# crb (Protein crumbs), Drosophila melanogaster [P10040]

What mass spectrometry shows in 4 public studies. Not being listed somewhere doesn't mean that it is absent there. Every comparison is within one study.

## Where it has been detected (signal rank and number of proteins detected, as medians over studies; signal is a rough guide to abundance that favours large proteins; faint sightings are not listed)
  head	rank 1800 of 5300 (3 studies, 1200 to 1900)
  prepupa	rank 3400 of 6900 (1 study)
  larva	rank 3000 of 5000 (1 study)